## Gpm6a, Neuronal membrane glycoprotein M6-a in Rattus norvegicus [Q812E9]

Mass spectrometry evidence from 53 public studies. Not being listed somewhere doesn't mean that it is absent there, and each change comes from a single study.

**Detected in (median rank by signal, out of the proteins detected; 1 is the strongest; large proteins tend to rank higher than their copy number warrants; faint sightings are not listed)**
- cerebral cortex: #19 of 3900 (1 study)
- neocortex: #92 of 3300 (1 study)
- cortical neurons: #110 of 3300 (2 studies, 92 to 120)
- medial amygdala: #130 of 4500 (1 study)
- cerebellum molecular layer: #180 of 5100 (1 study)
- retina: #74 of 690 (1 study)
- brain: #210 of 3200 (9 studies, middle half 170 to 260)
- hippocampus: #270 of 4000 (11 studies, middle half 150 to 520)
- frontal cortex: #450 of 5800 (2 studies, 320 to 590)
- cerebellar white matter: #470 of 4900 (1 study)
- medial prefrontal cortex: #510 of 4500 (1 study)
- trigeminal ganglion: #530 of 4800 (1 study)
- spinal dorsal horn: #330 of 1700 (1 study)
- spinal cord: #760 of 5500 (4 studies, 160 to 2400)
- urine: #510 of 1900 (1 study)
- lateral septum: #770 of 3800 (1 study)
- visual cortex: #640 of 1900 (1 study)
- nucleus accumbens: #1100 of 5900 (2 studies, 190 to 2100)
- oligodendrocyte precursor cells: #960 of 3400 (1 study)
- kidney tubules: #2100 of 5900 (1 study)
- kidney: #3100 of 6200 (4 studies, 1400 to 3600)
- glomerulus: #3200 of 6200 (1 study)
- neurointermediate lobe of pituitary: #4200 of 7400 (2 studies, 4100 to 4200)
- left atrium: #3800 of 5600 (1 study)
- right atrium: #3900 of 5700 (1 study)
- heart: #4700 of 6700 (1 study)

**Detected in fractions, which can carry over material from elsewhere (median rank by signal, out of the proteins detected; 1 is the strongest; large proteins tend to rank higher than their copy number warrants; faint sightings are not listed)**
- brain, synaptic vesicles: #61 of 2300 (2 studies, 56 to 66)
- hippocampus, synaptosomes: #84 of 2100 (1 study)
- striatum, membranes: #120 of 2400 (1 study)
- cultured neurons, membranes: #150 of 2300 (1 study)
- frontal cortex, synaptosomes: #350 of 6700 (1 study)
- hippocampus, synaptoneurosomes: #300 of 3800 (1 study)
- prefrontal cortex, synaptosomes: #390 of 1800 (1 study)

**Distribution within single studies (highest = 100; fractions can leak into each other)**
- brain 100, kidney 1
- microvascular fragment spheroids 100

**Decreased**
- angiotumoroids of primary rat breast tumor cells co-cultured with adipose-derived microvascular fragments in low-attachment culture vs spheroids of rat adipose-derived microvascular fragments grown in low-attachment culture | angiotumoroid (tumor cells plus microvascular fragments) vs microvascular fragment spheroid | quantified only in MVF spheroid (n=4)

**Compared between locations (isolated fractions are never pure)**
- Rattus norvegicus brain | synaptic vesicle fraction vs synaptosome fraction | 1.9× higher (n=3)
- Rattus norvegicus | brain vs liver | quantified only in brain (n=3)
- Rattus norvegicus | liver vs brain | quantified only in brain (n=8, technical repeats)